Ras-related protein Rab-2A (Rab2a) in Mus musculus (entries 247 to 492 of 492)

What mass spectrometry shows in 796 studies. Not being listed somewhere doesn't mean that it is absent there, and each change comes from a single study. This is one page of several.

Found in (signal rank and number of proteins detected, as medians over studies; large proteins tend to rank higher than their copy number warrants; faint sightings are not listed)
- intestine | rank 1300 of 7600 (3 studies, 1000 to 1300)
- colonic mucus | rank 570 of 1500 (1 study)
- cerebral microvessels | rank 700 of 2300 (1 study)
- blood progenitor cells | rank 1300 of 8300 (1 study)
- heart | rank 920 of 3900 (23 studies, middle half 840 to 1200)
- Th17 cells | rank 1000 of 4600 (2 studies, 720 to 1300)
- subcutaneous adipose tissue | rank 1200 of 6200 (2 studies, 440 to 1900)
- LLC cells | rank 1100 of 5500 (1 study)
- aortic arch | rank 660 of 1900 (2 studies, 520 to 790)
- quadriceps muscle | rank 1000 of 4700 (2 studies, 800 to 1300)
- synovial fluid | rank 660 of 2000 (1 study)
- gastruloids | rank 1100 of 5000 (1 study)
- kidney tubules | rank 1200 of 6100 (2 studies, 630 to 1800)
- visceral adipose tissue | rank 1200 of 6300 (2 studies, 430 to 2000)
- soleus muscle | rank 1000 of 4200 (5 studies, 820 to 1100)
- hepatocytes | rank 970 of 3900 (5 studies, 250 to 2400)
- heart left ventricle | rank 890 of 3200 (6 studies, 740 to 1600)
- liver | rank 1100 of 4800 (75 studies, middle half 920 to 1300)
- ileum (Mus musculus with Schistosoma mansoni) | rank 520 of 1100 (1 study)
- N9 microglia | rank 1300 of 6300 (1 study)
- saliva | rank 830 of 2700 (1 study)
- Ba/F3 cells | rank 1100 of 4900 (3 studies, 1000 to 1500)
- bone marrow pro/pre-B cells | rank 1000 of 4200 (1 study)
- heart infarct border zone | rank 870 of 2900 (1 study)
- mIMCD-3 cells | rank 1100 of 5100 (2 studies, 1100 to 1200)
- reprogrammed hepatocytes | rank 1000 of 3800 (1 study)
- CD4+ T cells | rank 1400 of 7100 (6 studies, 860 to 1700)
- kidney (Mus musculus with Mouse kidney parvovirus) | rank 770 of 2100 (1 study)
- B cells | rank 1300 of 6000 (3 studies, 750 to 2000)
- Pfa1 embryonic fibroblasts | rank 740 of 1900 (1 study)
- naive CD8+ T cells | rank 1200 of 4700 (2 studies, 1100 to 1300)
- lung endothelial cells | rank 520 of 900 (1 study)
- skeletal muscle endothelial cells | rank 490 of 810 (1 study)
- flexor digitorum brevis muscle | rank 710 of 1700 (1 study)
- glomeruli | rank 1700 of 9700 (1 study)
- Th2 cells | rank 1500 of 7200 (2 studies, 950 to 2000)
- ML-1 cells | rank 1500 of 7000 (1 study)
- neural stem cells | rank 1100 of 3700 (4 studies, 680 to 1300)
- AML12 cells | rank 1100 of 4100 (1 study)
- retinal progenitor cells | rank 1300 of 4700 (1 study)
- embryonic stem cells | rank 1300 of 5100 (22 studies, middle half 1200 to 1600)
- RIL-175 cells | rank 820 of 1900 (1 study)
- spinal cord neural stem cells | rank 1400 of 5400 (1 study)
- immortalized bone marrow-derived macrophages | rank 1400 of 4800 (2 studies, 1200 to 1500)
- primary hepatocytes | rank 1400 of 4900 (2 studies, 950 to 1800)
- rod photoreceptors | rank 640 of 1100 (1 study)
- mammary tumor cells | rank 1000 of 2800 (2 studies, 590 to 1500)
- pre-B cells | rank 1100 of 3100 (1 study)
- blood basophils | rank 1200 of 3700 (1 study)
- calvaria | rank 1400 of 4600 (1 study)
- tendon | rank 1100 of 3000 (2 studies, 980 to 1200)
- C2C12 myoblasts | rank 880 of 1700 (1 study)
- naive CD4+ T cells | rank 1100 of 2300 (2 studies, 1000 to 1100)
- podocytes | rank 1600 of 5500 (2 studies, 480 to 2800)
- pancreatic epithelial cells | rank 1600 of 5400 (1 study)
- femur | rank 1800 of 6200 (1 study)
- splenic CD4+ T cells | rank 960 of 1700 (1 study)
- pelvis | rank 1800 of 6100 (1 study)
- blood plasma | rank 1200 of 2400 (1 study)
- preCFU-E bone marrow progenitors | rank 1600 of 4400 (1 study)
- preMegE bone marrow progenitors | rank 1600 of 4200 (1 study)
- forearm bone | rank 2000 of 6400 (1 study)
- intestinal crypts | rank 1600 of 3800 (2 studies, 350 to 2800)
- cerebrospinal fluid | rank 1100 of 1900 (3 studies, 1000 to 1300)
- CGR8 cells | rank 2000 of 6000 (1 study)
- reticulocytes | rank 1400 of 2700 (1 study)
- pluripotent stem cells | rank 2300 of 7000 (1 study)
- MH22a cells | rank 2700 of 6300 (1 study)
- embryo head | rank 3100 of 7400 (1 study)
- B16-F10 cells | rank 3200 of 7400 (1 study)
- muscle-tendon junction | rank 2200 of 3400 (1 study)

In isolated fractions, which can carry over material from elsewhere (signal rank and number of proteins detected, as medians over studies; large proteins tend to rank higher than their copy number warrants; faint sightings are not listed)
- hepatic stellate cells, membranes | rank 120 of 3900 (1 study)
- small intestinal epithelial cells, membranes | rank 190 of 6400 (1 study)
- bone marrow, membranes | rank 220 of 8500 (1 study)
- bone marrow-derived macrophages, phagosomes | rank 120 of 2100 (1 study)
- dental epithelium, cytoplasm | rank 78 of 790 (1 study)
- brain microvessels, microvascular fragments | rank 270 of 9100 (1 study)
- cerebral cortex, synaptosomes | rank 300 of 8100 (1 study)
- C2C12 cells, cytoplasm | rank 280 of 6900 (1 study)
- hippocampus, cytosol | rank 320 of 7800 (1 study)
- frontal cortex, synaptosomes | rank 210 of 3000 (1 study)
- MIN6 cells, culture medium | rank 120 of 1100 (1 study)
- forebrain, integral membranes | rank 180 of 1900 (1 study)
- TKE2 cells, extracellular vesicles | rank 140 of 1200 (1 study)
- striatum, synaptic membranes | rank 210 of 2700 (2 studies, 150 to 270)
- brain, synaptic vesicles | rank 230 of 3100 (1 study)
- splenic dendritic cells, plasma membrane | rank 160 of 1400 (1 study)
- cerebral cortex, cytosol | rank 390 of 8200 (1 study)
- hippocampus, P2 membrane fraction | rank 230 of 2900 (1 study)
- primary myoblasts, cytoplasm | rank 280 of 3800 (1 study)
- hippocampus, synaptic membranes | rank 240 of 2900 (1 study)
- brain, amyloid plaques | rank 110 of 610 (1 study)
- brain and spinal cord, myelin | rank 310 of 4400 (1 study)
- hippocampus, synaptosomes | rank 260 of 3100 (5 studies, 55 to 420)
- RAW264.7 cells, phagosomes | rank 260 of 2800 (1 study)
- splenic dendritic cells, intracellular compartment | rank 190 of 1500 (1 study)
- brain, myelin | rank 200 of 1600 (1 study)
- dental epithelium, nucleus | rank 220 of 2000 (1 study)
- cerebral cortex, synaptic membranes | rank 170 of 1100 (1 study)
- E0771 LM2 cells, plasma membrane | rank 290 of 3300 (1 study)
- prefrontal cortex, synaptic membranes | rank 280 of 3100 (1 study)
- striatum, extracellular vesicles | rank 150 of 790 (1 study)
- striatum, synaptosomes | rank 470 of 7800 (1 study)
- cerebellar neurons, axons | rank 180 of 1100 (1 study)
- cerebellum, synaptic membranes | rank 300 of 3000 (1 study)
- brain, mitochondria | rank 270 of 2400 (3 studies, 270 to 400)
- inferior colliculus, synaptosome-enriched P2 fraction | rank 380 of 4700 (1 study)
- brain, extracellular vesicles | rank 230 of 1700 (4 studies, 180 to 290)
- hippocampus, FACS-sorted mossy fiber synaptosomes | rank 280 of 2400 (1 study)
- cortical neurons, axons | rank 200 of 1100 (1 study)
- gastrocnemius muscle, soluble fraction | rank 390 of 4300 (1 study)
- tail tendon, soluble fraction | rank 300 of 2600 (1 study)
- cortical neuron soma, soma | rank 460 of 5800 (1 study)
- brain, synaptoneurosomes | rank 400 of 4300 (1 study)
- hippocampus, autophagic vesicles | rank 260 of 1800 (1 study)
- skeletal muscle, integral membranes | rank 210 of 1100 (1 study)
- brain, membranes | rank 390 of 3900 (3 studies, 320 to 550)
- COPI vesicles | rank 150 of 560 (1 study)
- striatum synaptosomes, synaptosomes | rank 320 of 2500 (1 study)
- synaptosomes | rank 310 of 2300 (2 studies, 290 to 330)
- cortical neuron neurites, neurites | rank 450 of 4500 (1 study)
- MH-S cells, extracellular vesicles | rank 440 of 4300 (1 study)
- brain, synaptosomes | rank 290 of 1800 (1 study)
- dermal microvascular endothelial cells, extracellular vesicles | rank 390 of 3300 (1 study)
- cerebral cortex, synaptoneurosomes | rank 530 of 5500 (2 studies, 460 to 590)
- lung, integral membranes | rank 330 of 2200 (1 study)
- T-cell blasts, T-cell immunological synaptosomes | rank 420 of 3300 (1 study)
- B16-F10 cells, extracellular vesicles | rank 270 of 1300 (1 study)
- intestine, integral membranes | rank 320 of 1900 (1 study)
- neocortex, polysomes | rank 330 of 2000 (1 study)
- mesothelial cells, membranes | rank 570 of 6000 (1 study)
- testis, 80S ribosomes | rank 280 of 1400 (1 study)
- urinary bladder, integral membranes | rank 330 of 1800 (1 study)
- MC3T3-E1 osteoblasts, extracellular vesicles | rank 200 of 650 (1 study)
- intestinal organoids, mitochondria | rank 400 of 2700 (1 study)
- GT1-7 cells, light organelle pellet | rank 460 of 3500 (1 study)
- iKras PDAC cells, OOPS organic phase | rank 430 of 2800 (1 study)
- 4T1 cells, extracellular vesicles | rank 280 of 1100 (1 study)
- retina, membranes | rank 450 of 2600 (2 studies, 250 to 650)
- lung, extracellular vesicles | rank 530 of 3600 (1 study)
- liver, cytoplasm | rank 720 of 6600 (1 study)
- heart, integral membranes | rank 300 of 1100 (1 study)
- kidney, integral membranes | rank 380 of 1700 (1 study)
- brown adipocytes, mitochondria | rank 520 of 3200 (1 study)
- MC3T3-E1 cells, matrix vesicles | rank 390 of 1600 (1 study)
- pancreas, soluble fraction | rank 610 of 4000 (1 study)
- heart, membranes | rank 620 of 3800 (2 studies, 570 to 670)
- spinal cord, insoluble fraction | rank 650 of 3800 (1 study)
- liver, mitochondria | rank 550 of 2700 (1 study)
- neocortex, 80S ribosomes | rank 510 of 2200 (1 study)
- skeletal muscle, soluble fraction | rank 600 of 3100 (1 study)
- T-cell blasts, exosomes | rank 610 of 3100 (1 study)
- lung, insoluble fraction | rank 480 of 2000 (1 study)
- C2C12 cells, nucleus | rank 840 of 5800 (1 study)
- cerebral cortex, synaptic fraction | rank 470 of 1700 (1 study)
- cortical cultures, culture medium | rank 580 of 2500 (1 study)
- spleen, integral membranes | rank 550 of 2200 (1 study)
- lung, soluble fraction | rank 520 of 1900 (1 study)
- liver, extracellular matrix | rank 650 of 2800 (1 study)
- cortical cultures, culture medium (Mus musculus with Human alphaherpesvirus 1) | rank 620 of 2600 (1 study)
- retina photoreceptor segments, photoreceptor segments | rank 700 of 3000 (1 study)
- heart, mitochondria | rank 710 of 3000 (1 study)
- retina outer nuclear layer, outer nuclear layer | rank 740 of 3200 (1 study)
- brain endothelial cells, extracellular vesicles | rank 950 of 4900 (1 study)
- bone marrow neutrophils, neutrophil extracellular traps | rank 930 of 4600 (1 study)
- heart, decellularized extracellular matrix | rank 700 of 2600 (1 study)
- GT1-7 cells, mitochondria | rank 850 of 3400 (1 study)
- bone marrow neutrophils, neutrophil extracellular traps (Mus musculus with SFTS virus) | rank 1000 of 4200 (1 study)
- brown adipose tissue, mitochondria | rank 1000 of 4300 (1 study)
- embryonic stem cells, cytosol | rank 940 of 3300 (1 study)
- liver, membranes | rank 1000 of 3400 (1 study)
- heart left ventricle, soluble fraction | rank 1100 of 3800 (1 study)
- lung, nuclear extract | rank 1500 of 7400 (1 study)
- gonadal white adipocytes, culture medium | rank 1600 of 6900 (1 study)
- kidney, nuclear extract | rank 1700 of 7200 (1 study)
- bone marrow, cytoplasm | rank 2200 of 7300 (1 study)

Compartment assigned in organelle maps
- endoplasmic reticulum-golgi intermediate compartment and cis-golgi | cortical neurons

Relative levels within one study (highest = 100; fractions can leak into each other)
- 2-cell embryo 100, 4-cell embryo 99, metaphase II oocytes 98, 1-cell embryo 95, down to blastocyst 28
- left atrium 100, right atrium 98, right ventricle 50, left ventricle 21
- brain 100, kidney 58, liver 43
- kidney 100, lung 73, spleen 44, thymus 16
- 4-cell embryo 100, MII oocytes 91, late 2-cell embryo 90, 8-cell embryo 82, down to blastocyst 40
- tendon 100, skeletal muscle 30, muscle-tendon junction 26
- cultured microglia 100, microglia 49, BV-2 cells 39
- brain 100, kidney 53, liver 51
- brain 100, large intestine 57, lung 56, stomach 50, down to skeletal muscle 19
- retina 100, cone photoreceptors 29, rod photoreceptors 14
- fractions of 4T1 cells: 2800 g pellet 100, large extracellular vesicles 97, blebbisomes 67, small extracellular vesicles 54, down to motile vesicles 18

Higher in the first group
- primary B cells from mouse lymph nodes, activated in culture; rapamycin vs no rapamycin, both with anti-IgM + anti-CD40 + IL-4: 1.6× (n=3)
- laser-microdissected brain tissue regions of mice; amyloid plaques of APPPS1-21 mice vs regions of non-transgenic littermates: 2.5× (n=6)
- cortex and hippocampus of mouse brain; Lamp2a knockout vs wild type: 1.9× (n=3)
- mouse embryonic stem cells (E14TG2a) differentiated towards epiblast-like cells; 72 h of epiblast-like cell induction vs untreated: 1.6× (n=4)
- mouse E14Tg2a embryonic stem cells; serum/LIF steady state vs 2iL ground state: 1.5× (n=3)
- neutrophils differentiated from mouse Hoxb8 cells for 4 days vs mouse Hoxb8 cell-derived progenitors, before differentiation; day 4 neutrophils vs day 0 progenitors, control cells: 2.9× (n=3)
- mitochondria isolated from liver of adult C3H/HeJ mice; DEN-induced tumor vs nontumor tissue of DEN-treated mice: 1.8× (n=9)
- mouse NIH-3T3 fibroblasts; valinomycin with oleic acid vs valinomycin alone: 2.5× (n=3)
- primary hepatocytes isolated from liver of adult male C57BL/6NTac mice and 2D-cultured vs liver of adult male C57BL/6NTac mice; 24 h 2D culture of primary hepatocytes vs whole liver: 1.9× (n=8)
- phagosomes isolated from RAW264.7 mouse macrophages; IFN-γ activation vs resting: 1.6× (n=3)
- sorted male germ cells from mouse testis; zygotene vs leptotene spermatocytes: 2× (n=3)
- sorted male germ cells from mouse testis; early pachytene vs zygotene spermatocytes: 1.6× (n=3)
- striatum of mice; R6/2 vs non-carrier, both with astrocyte-targeted ZFP: 1.5× (n=3)

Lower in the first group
- primary B cells from mouse lymph nodes, activated in culture; LPS + IL-4 stimulation vs naive: 1.6× (n=3)
- B cells purified from lymph nodes of adult C57BL/6 mice; anti-CD40 + IL-4 (40 h) vs naive: 1.5× (n=3)
- B cells purified from lymph nodes of adult C57BL/6 mice; anti-IgM + IL-4 (40 h) vs naive: 1.7× (n=3)
- biceps femoris muscle of young mice; voluntary wheel running vs sedentary, female mice at ZT4: 1.6× (n=3)
- decellularized extracellular matrix of colon from mice; DSS colitis day 10 vs healthy: 1.8× (n=5)
- mouse embryonic fibroblasts and early iPSC colonies during reprogramming with Yamanaka factors; day 3 vs day 0 of reprogramming, wild-type: 2.1× (n=3)
- mouse embryonic fibroblasts and early iPSC colonies during reprogramming with Yamanaka factors; day 3 vs day 0 of reprogramming, CYLD-deficient: 1.8× (n=3)
- oocyte-like cells (mini-oocytes) induced in culture from mouse embryonic stem cells vs fully grown oocytes collected from ovaries of mice; 4F mini-oocytes (day 21) vs in vivo fully grown oocytes: 2.8× (n=3)
- oocyte-like cells (mini-oocytes) induced in culture from mouse embryonic stem cells vs fully grown oocytes collected from ovaries of mice; 8F mini-oocytes (day 21) vs in vivo fully grown oocytes: 2.3× (n=3)
- sperm from the cauda epididymis of 8-week-old male mice; Tmem232 knockout vs wild type: 1.9× (n=3)
- testis of six-week-old male C57 mice; NHWD870 (4 mg/kg, 3 weeks) vs untreated: 1.4× (n=3)

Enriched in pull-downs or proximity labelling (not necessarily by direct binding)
- Strep-Tactin pull-downs from short-term expanded primary CD4+ T cells of mice; CD5-OST pull-down vs wild-type control pull-down, not stimulated: 5× (n=3)
- Strep-Tactin pull-downs from short-term expanded primary CD4+ T cells of mice; CD5-OST pull-down vs wild-type control pull-down, anti-CD3 and anti-CD4 stimulation for 30 s: 6.9× (n=3)
- Strep-Tactin pull-downs from short-term expanded primary CD4+ T cells of mice; CD5-OST pull-down vs wild-type control pull-down, anti-CD3 and anti-CD4 stimulation for 120 s: 4× (n=3)
- Strep-Tactin pull-downs from short-term expanded primary CD4+ T cells of mice; CD5-OST pull-down vs wild-type control pull-down, anti-CD3 and anti-CD4 stimulation for 300 s: 5.7× (n=3)
- Strep-Tactin pull-downs from short-term expanded primary CD4+ T cells of mice; CD5-OST pull-down vs wild-type control pull-down, pervanadate for 300 s: 3× (n=3)
- anti-DBT immunoprecipitates from heart lysates of mice; DBT antibody IP vs IgG IP, wild-type mice: 3.1× (n=3)
- anti-FLAG pull-downs from testis nuclear extracts of adult mice; Flag-EZH2 pull-down vs untagged control: quantified only in EZH2-Flag (n=2)
- streptavidin pull-downs from ventral midbrain of adult mice with APEX2 expressed in dopaminergic neurons; APEX2 labeling vs APEX2-negative control: 5.1× (n=4)

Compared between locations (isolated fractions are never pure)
- extracellular vesicles from mouse 4T1 breast cancer cells; MoVes vs small EVs: 2.6× lower (n=3)
- extracellular vesicles from mouse 4T1 breast cancer cells; MoVes vs large EVs: 6.2× lower (n=3)
- laser-microdissected brain tissue regions of mice; amyloid plaques vs adjacent tissue, in APPPS1-21 mice: 2× higher (n=6)
- Mus musculus; isolated brain endothelial cells vs full brain tissue: 1.7× lower (n=4)
- Mus musculus; dorsal spinal cord vs dorsal root ganglia: 2× higher (n=6)
- laser-capture microdissected regions of mouse small intestine; crypt region (Paneth cell-enriched) vs smooth muscle: 1.5× higher (n=3)
- Mus musculus; kidney vs brain: 1.7× lower (n=2)
- Mus musculus; kidney vs brain: 1.9× lower (n=2)
- Mus musculus nuclear extract; kidney vs liver, ZT4: 2.1× higher (n=3)
- Mus musculus nuclear extract; kidney vs liver, ZT10: 2× higher (n=3)
- heart tissue of mice; left atrium vs left ventricle: 4.1× higher (n=3)
- Mus musculus; liver vs brain: 2.3× lower (n=2)
- Mus musculus; liver vs brain: 2× lower (n=2)
- Mus musculus; lung vs kidney: 1.5× lower (n=3)
- Mus musculus membranes; lung vs liver: 4.2× higher (n=3)
- Mus musculus nuclear extract; lung vs liver, ZT7: 2.4× higher (n=3)
- Mus musculus nuclear extract; lung vs liver, ZT10: 1.9× higher (n=3)
- heart tissue of mice; right atrium vs right ventricle: 2× higher (n=3)
- Mus musculus T-cell blasts; TIS vs parental cell lysate: 3.2× higher (n=3)
- Mus musculus T-cell blasts; exosomes vs parental cell lysate: 2.7× higher (n=3)
- Mus musculus T-cell blasts; exosomes vs parental cell lysate: 6.2× higher (n=3)
- soleus muscle of mice, dissected into parts; tendon vs muscle-tendon junction: 2.9× higher (n=4)
- Mus musculus; thymus vs spleen: 2.6× lower (n=3)

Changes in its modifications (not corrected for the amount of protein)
- Y3 phosphorylation (P53994): mouse NMuMG mammary epithelial cells stably expressing the indicated construct; full-length Fgfr2 overexpression vs GFP: 5.8× higher (n=4)
- Y3 phosphorylation (P53994): mouse NMuMG mammary epithelial cells stably expressing the indicated construct; Fgfr2 lacking exon 18 overexpression vs GFP: 4.7× higher (n=4)
- Y3 phosphotyrosine (P53994): mouse NMuMG mammary epithelial cells stably expressing the indicated construct; Fgfr2 lacking exon 18 vs full-length Fgfr2: 2× lower (n=3)